## Homo sapiens CDCA8 Borealin (entries 1 to 244 of 488)

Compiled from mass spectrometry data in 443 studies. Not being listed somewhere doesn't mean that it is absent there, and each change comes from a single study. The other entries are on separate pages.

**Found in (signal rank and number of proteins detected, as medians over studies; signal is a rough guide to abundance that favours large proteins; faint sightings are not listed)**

OV231 cells	#1400 of 7200 (1 study)
PEO1 cells	#1400 of 6300 (1 study)
HMC3 cells	#1700 of 8100 (2 studies, 1100 to 2300)
1321N1 cells	#2100 of 11000 (1 study)
trophectoderm-like cells	#1900 of 8600 (1 study)
T-ALL cells	#1500 of 4800 (2 studies, 1300 to 1600)
CD4+ T cells	#1900 of 7700 (2 studies, 960 to 2800)
COR-L24 cells	#2100 of 8500 (1 study)
RC-K8 cells	#2000 of 7800 (1 study)
MelJuSo cells	#1900 of 6700 (1 study)
embryonic stem cells	#2000 of 7100 (6 studies, 1400 to 3200)
stem cell-derived cerebral organoids	#1800 of 5600 (1 study)
MO3.13 cells	#1000 of 1700 (1 study)
HL-60 cells	#1800 of 5400 (3 studies, 1500 to 2200)
MOLT-4 cells	#2000 of 6100 (1 study)
SEM cells	#2300 of 8100 (1 study)
KM12 cells	#1900 of 5500 (2 studies, 1400 to 2400)
iPSC-derived neurons	#2000 of 6300 (2 studies, 1900 to 2100)
HAP1 cells	#2100 of 7100 (10 studies, middle half 1800 to 2600)
OV81.2 cells	#2200 of 7200 (1 study)
induced pluripotent stem cells	#2300 of 7700 (14 studies, middle half 2100 to 2600)
SK-N-BE(2) cells (Homo sapiens with Human alphaherpesvirus 3)	#2000 of 5600 (1 study)
RPMI-8226 cells	#2100 of 6200 (2 studies, 1800 to 2400)
KBM-7 cells	#2400 of 7500 (1 study)
SNU-C5 cells (Homo sapiens with Escherichia coli)	#2600 of 9100 (1 study)
293T cells (Homo sapiens with Severe acute respiratory syndrome coronavirus 2)	#2400 of 7600 (1 study)
prostate cancer cells	#2100 of 5800 (2 studies, 880 to 3300)
KMS-34 cells	#1900 of 4700 (1 study)
RD cells (Homo sapiens with Enterovirus A71)	#1400 of 2600 (1 study)
293T cells	#2400 of 7600 (1 study)
OVCAR-3 cells	#2600 of 8700 (2 studies, 1600 to 3600)
CD8+ CAR-T cells	#2200 of 6400 (1 study)
SNU-C5 cells	#2500 of 8000 (1 study)
HLE-B3 cells	#1900 of 4600 (1 study)
NALM-6 cells	#2500 of 8100 (1 study)
neural progenitor cells	#2400 of 7500 (2 studies, 2300 to 2600)
BLM cells	#2500 of 7700 (1 study)
Huh7 cells (Homo sapiens with Severe acute respiratory syndrome coronavirus 2)	#2500 of 7600 (1 study)
ChiPS4 cells	#1800 of 3900 (1 study)
MAST109 cells	#2700 of 8700 (1 study)
AC16 cells (Homo sapiens with Severe acute respiratory syndrome coronavirus 2)	#1900 of 4400 (1 study)
MD55A3 cells	#2600 of 7700 (1 study)
iPS cells	#2500 of 7100 (2 studies, 2200 to 2800)
1BR3-hTERT cells	#2500 of 7400 (1 study)
Jurkat cells	#2400 of 6500 (11 studies, middle half 2300 to 3000)
KYSE-270 cells	#2800 of 8300 (1 study)
CHME3 cells	#1900 of 3800 (1 study)
iPSC-derived cardiomyocyte differentiation culture	#2000 of 4400 (1 study)
SK-N-BE(2) cells	#2300 of 5600 (1 study)
K562 cells	#2700 of 6900 (16 studies, middle half 2000 to 3200)
HUVEC-CS cells	#2500 of 5900 (1 study)
cultured cancer cells	#2900 of 8300 (1 study)
HPB-ALL cells	#1800 of 3200 (1 study)
RH36 cells	#2100 of 4300 (1 study)
OVCAR-8 cells	#2700 of 6600 (1 study)
BeWo b30 cells	#2100 of 4000 (1 study)
22Rv1 cells	#2400 of 5400 (4 studies, 2100 to 4300)
SKOV3-IP1 cells	#2600 of 6300 (1 study)
UM-UC-3 cells	#2400 of 5200 (1 study)
MEG-01 cells	#2900 of 7300 (2 studies, 2500 to 3300)
A431 cells	#3000 of 8000 (2 studies, 2000 to 4100)
foreskin fibroblasts	#3200 of 9000 (1 study)
HEK293 cells	#2900 of 7100 (27 studies, middle half 2500 to 3300)
HaCaT cells	#3100 of 8400 (3 studies, 2500 to 4400)
lymphoma cell lines	#3300 of 9100 (1 study)
NCI-H23 cells	#2500 of 5400 (2 studies, 1500 to 3600)
OECM-1 cells	#2800 of 6700 (1 study)
T-REx-293 cells	#2900 of 7100 (2 studies, 2800 to 3100)
SK-OV-3 cells	#2200 of 3900 (1 study)
MIA PaCa-2 cells	#2800 of 6500 (4 studies, 1900 to 3300)
KCNR cells	#3300 of 8700 (1 study)
ABC-1 cells	#2000 of 3300 (1 study)
RKO cells	#3000 of 7100 (4 studies, 2400 to 3800)
NCI-H660 cells	#3500 of 9500 (1 study)
Huh7 cells	#3100 of 7600 (7 studies, 2500 to 4500)
HT-1080 cells	#3300 of 8200 (3 studies, 3100 to 4200)
OCI-Ly1 cells	#3200 of 7900 (1 study)
HaCaT cells (Homo sapiens with Human alphaherpesvirus 1)	#2900 of 6600 (1 study)
SU.86.86 cells	#3200 of 7900 (1 study)
Huh7 cells (Homo sapiens with MERS coronavirus)	#3000 of 6900 (1 study)
SUM159PT cells	#2900 of 6400 (2 studies, 2800 to 3100)
cancer cell lines	#3100 of 6900 (2 studies, 2800 to 3300)
U2OS cells	#3000 of 6700 (11 studies, middle half 2400 to 3600)
HD-MB03 cells	#2400 of 4300 (2 studies, 2200 to 2600)
Huh7 cells (Homo sapiens with SARS coronavirus)	#3000 of 6500 (1 study)
Mast97 cells	#3500 of 8700 (1 study)
pluripotent stem cells	#2800 of 5600 (1 study)
osteosarcoma cells	#3100 of 7100 (1 study)
KARPAS-45 cells	#2200 of 3400 (1 study)
MRC-5 cells	#2200 of 3500 (1 study)
EBC-1 cells	#3200 of 7100 (1 study)
NCI-H2030 cells	#3400 of 7900 (1 study)
HEK293T cells	#3000 of 6300 (26 studies, middle half 2700 to 3700)
H441 cells	#3300 of 7700 (2 studies, 2300 to 4300)
cervical squamous cell carcinoma cells	#3000 of 6300 (1 study)
RS4;11 cells	#2900 of 5800 (1 study)
luminal progenitor cells	#2900 of 5800 (1 study)
SW480 cells	#3200 of 6900 (7 studies, 2500 to 3800)
U-87 MG cells	#3400 of 7900 (2 studies, 2400 to 4400)
blastocyst	#2900 of 5800 (1 study)
LP-1 cells	#3500 of 8100 (1 study)
SK-MEL-147 cells	#3400 of 8000 (1 study)
GAMG cells	#3300 of 7400 (1 study)
MOLM-13 cells	#3200 of 6600 (2 studies, 1600 to 4700)
U-937 cells	#3100 of 6100 (4 studies, 2200 to 3700)
iPSC-derived cardiomyocytes	#3600 of 8600 (2 studies, 3500 to 3700)
MDA-MB-231 cells	#3000 of 5800 (16 studies, middle half 2000 to 3800)
LM2 cells	#3400 of 7400 (1 study)
Hs 578T cells	#3000 of 5600 (2 studies, 2800 to 3200)
Burkitt lymphoma tumor	#2800 of 4900 (1 study)
HEL92.1.7 cells	#3000 of 5800 (1 study)
T cells	#2500 of 3700 (1 study)
TIG-3 cells	#3300 of 6700 (1 study)
Ramos cells	#3000 of 5500 (2 studies, 2400 to 3600)
D283 Med cells	#3900 of 9600 (1 study)
HCT116 cells	#3300 of 6700 (16 studies, middle half 3000 to 3400)
Ishikawa cells	#3300 of 6800 (1 study)
LOUCY cells	#2400 of 3600 (1 study)
MDA-MB-468 cells	#3300 of 6700 (3 studies, 2800 to 4000)
DAOY cells	#3400 of 7000 (1 study)
SH-SY5Y cells	#3800 of 8600 (8 studies, middle half 3400 to 4700)
RPTEC/TERT1 cells	#2600 of 4000 (1 study)
Flp-In 293 cells	#3600 of 7700 (1 study)
Kasumi-1 cells	#2800 of 4500 (1 study)
NCI-H1975 cells	#3700 of 7900 (1 study)
tumor pericytes	#3100 of 5600 (1 study)
KM12SM cells	#3400 of 6700 (1 study)
JJN-3 cells	#3800 of 8400 (1 study)
NT2-D1 cells	#2900 of 4800 (1 study)
HepG2 cells	#3800 of 8200 (9 studies, middle half 3400 to 4900)
H4 cells	#3000 of 5100 (1 study)
PL-21 cells	#3200 of 5700 (1 study)
neural stem cells	#3900 of 8400 (2 studies, 3700 to 4000)
HFFF-TERT fibroblasts (Homo sapiens with Vaccinia virus)	#3500 of 6900 (2 studies, 3500 to 3600)
A549-ACE2 cells	#3200 of 5700 (2 studies, 3200 to 3300)
BT-20 cells	#3800 of 8100 (1 study)
UT-7 cells	#3300 of 5900 (1 study)
HFFF-TERT fibroblasts	#3600 of 6900 (2 studies, 3400 to 3800)
SD-1 cells	#3200 of 5700 (1 study)
SaOS-2 cells	#3600 of 7000 (1 study)
TT cells	#3900 of 8100 (1 study)
cultured breast cell line	#3600 of 6900 (1 study)
LS174T cells	#3400 of 6000 (1 study)
U1 cells (Homo sapiens with Human immunodeficiency virus 1)	#3500 of 6400 (1 study)
giant cell tumor of bone cells	#3700 of 7000 (1 study)
SW620 cells	#3600 of 6800 (3 studies, 3300 to 3900)
Panc-1 cells	#3600 of 6600 (5 studies, 2500 to 3900)
LS1034 cells	#4000 of 7900 (1 study)
gastric cancer cell lines	#3900 of 7500 (1 study)
T24 cells	#4000 of 7700 (2 studies)
MM.1S cells	#3800 of 6900 (4 studies, 2300 to 4700)
A375 cells	#3700 of 6500 (6 studies, 2300 to 3900)
CD4+ CAR-T cells	#3300 of 5100 (1 study)
SNU-387 cells	#3600 of 6300 (2 studies, 3000 to 4300)
DLD-1 cells	#4400 of 9300 (2 studies, 4100 to 4700)
BE(2)-C cells	#4000 of 7400 (1 study)
KG-1 cells	#3600 of 6000 (1 study)
iPSC-derived cardiac cells	#3800 of 6800 (1 study)
MEL202 R625G-DEG cells	#4100 of 7900 (1 study)
A549-ACE2 cells (Homo sapiens with Severe acute respiratory syndrome coronavirus 2)	#3500 of 5700 (2 studies, 3500 to 3600)
vertebra	#3500 of 5700 (1 study)
THP-1 cells	#3600 of 6000 (8 studies, middle half 3300 to 3800)
QBI-293 cells	#3900 of 7000 (1 study)
HT-29 cells	#4300 of 8300 (4 studies, 3400 to 5100)
PLB-985 cells	#3600 of 5900 (1 study)
glioma stem cells	#4300 of 8500 (2 studies, 4300 to 4400)
SET-2 cells	#3600 of 5900 (1 study)
hESC-derived organoids	#4000 of 7200 (1 study)
mesenchymal stem cells	#3900 of 6800 (1 study)
PC-3 cells	#4100 of 7500 (3 studies, 2400 to 6300)
NB4 cells	#3700 of 6000 (1 study)
SKM-1 cells	#3700 of 6000 (1 study)
urothelial cells (Homo sapiens with BK polyomavirus)	#4100 of 7500 (1 study)
SIG-M5 cells	#3600 of 5800 (1 study)
JeKo-1 cells	#3600 of 5500 (1 study)
MCF7 cells	#4200 of 7800 (10 studies, middle half 3400 to 4500)
MDA-MB-231-LM2 cells	#3600 of 5600 (1 study)
MV4-11 cells	#4300 of 8100 (2 studies, 4000 to 4600)
K029A cells	#4000 of 6600 (1 study)
Hep3B2.1-7 cells	#4000 of 6600 (1 study)
LPS141 cells	#4000 of 6600 (1 study)
A549 cells	#4200 of 7300 (9 studies, middle half 4000 to 4500)
VL-17A cells	#3900 of 6100 (1 study)
BJ-5ta cells	#4000 of 6400 (1 study)
SK-MEL-2 cells	#4000 of 6600 (1 study)
urothelial cells	#4300 of 7500 (1 study)
KG-1a cells	#3800 of 6000 (1 study)
HEK293T cells (Homo sapiens with Severe acute respiratory syndrome coronavirus 2)	#3600 of 5200 (1 study)
KM12C cells	#4100 of 6800 (1 study)
pelvis bone marrow	#3700 of 5500 (1 study)
EGI-1 cells	#3800 of 5800 (1 study)
OPM-2 cells	#4500 of 8100 (1 study)
EA.hy926 cells	#4400 of 7900 (2 studies, 4200 to 4700)
A549 cells (Homo sapiens with Simian adenovirus Y25 with Severe acute respiratory syndrome coronavirus 2)	#4000 of 6400 (1 study)
HFFF-TERT fibroblasts (Homo sapiens with human cytomegalovirus)	#4300 of 7300 (1 study)
BT-549 cells	#4300 of 7200 (2 studies, 3800 to 4800)
A549 cells (Homo sapiens with Influenza A virus)	#4600 of 8600 (1 study)
GP2d cells	#4000 of 6200 (1 study)
SNU-423 cells	#4100 of 6600 (1 study)
A549 cells (Homo sapiens with Influenza B virus)	#3700 of 5300 (1 study)
HEL cells	#3700 of 5500 (1 study)
OCI-AML3 cells	#3900 of 6000 (1 study)
SK-MEL-28 cells	#5200 of 11000 (1 study)
HEK293 Flp-In cells	#4600 of 8400 (1 study)
RCC4 cells	#4000 of 6300 (1 study)
KM12L4a cells	#3800 of 5600 (1 study)
ovarian clear cell carcinoma cells	#4000 of 6100 (1 study)
MFM223 and MDA-MB-231 cells	#4200 of 6900 (1 study)
renal proximal tubular epithelial cells (Homo sapiens with BK polyomavirus)	#4400 of 7500 (1 study)
pelvis	#3800 of 5400 (1 study)
A2780 cells	#4500 of 7600 (2 studies, 4200 to 4800)
OCI-AML5 cells	#4000 of 5900 (1 study)
Merkel cell carcinoma xenograft tumor (Homo sapiens with Mus musculus)	#5400 of 11000 (1 study)
H460 cells	#4200 of 6500 (1 study)
ML-2 cells	#4000 of 5800 (1 study)
glioblastoma cells	#4500 of 7200 (1 study)
NCI-H929 cells	#4900 of 8500 (1 study)
Calu-3 cells (Homo sapiens with Severe acute respiratory syndrome coronavirus 2)	#4600 of 7400 (2 studies, 4300 to 4900)
bone marrow mesenchymal stem cells	#4500 of 7100 (1 study)
LNCaP AI cells	#4400 of 6700 (1 study)
renal proximal tubular epithelial cells	#4700 of 7500 (1 study)
iPSC-derived midbrain progenitor cells	#4500 of 6700 (1 study)
embryoid bodies	#4700 of 7200 (1 study)
LNCaP cells	#4900 of 7800 (2 studies, 4300 to 5400)
Calu-3 cells	#4800 of 7400 (2 studies, 4500 to 5200)
A549-hACE2 cells (Homo sapiens with Severe acute respiratory syndrome coronavirus 2)	#4600 of 6700 (1 study)
NCI-H1568 cells	#4700 of 7200 (1 study)
SW1463 cells	#5200 of 8600 (1 study)
Caco-2 cells	#4900 of 7400 (1 study)
TEX cells	#4700 of 6800 (1 study)
Caco-2 cells (Homo sapiens with Severe acute respiratory syndrome coronavirus 2)	#4900 of 7400 (1 study)
T47D cells	#4700 of 6900 (1 study)
N/TERT-1 keratinocytes	#4700 of 6900 (1 study)
A549-hACE2 cells	#4700 of 6700 (1 study)
osteoblasts	#4900 of 7100 (1 study)
LS180 cells	#6100 of 11000 (1 study)
PSN1 cells	#5600 of 8900 (1 study)

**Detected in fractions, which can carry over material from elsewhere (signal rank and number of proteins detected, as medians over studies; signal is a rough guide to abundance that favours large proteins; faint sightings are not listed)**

U2OS cells, chromatin	#400 of 3600 (2 studies, 310 to 490)
RPE1 cells, chromatin	#540 of 4600 (1 study)
Jurkat cells, extracellular vesicles	#670 of 4600 (1 study)
MOLM-14 cells, extracellular vesicles	#560 of 2800 (1 study)
KBM-7 cells, chromatin	#690 of 3200 (1 study)
HEK293 cells, chromatin	#950 of 4500 (1 study)
HEK293 cells, Sarkosyl-soluble fraction	#870 of 3300 (1 study)